**Rhodotorula toruloides RHTO_05386 Protein phosphatase**

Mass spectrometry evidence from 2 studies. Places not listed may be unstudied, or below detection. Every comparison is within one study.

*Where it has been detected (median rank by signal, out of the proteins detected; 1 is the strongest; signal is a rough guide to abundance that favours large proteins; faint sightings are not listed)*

- cultured cells; rank 1300 of 3000 (2 studies, 1300 to 1400)

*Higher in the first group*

- xylose vs glucose as sole carbon source — Rhodotorula toruloides CBS 14 cells grown in batch bioreactor cultures under nitrogen limitation — 1.6x (n=3)
- 120 h stationary phase vs 48 h exponential phase — Rhodotorula toruloides cells grown on xylose in batch bioreactors — 2.3x (n=3)
- 168 h late stationary phase vs 48 h exponential phase — Rhodotorula toruloides cells grown on xylose in batch bioreactors — 2.4x (n=3)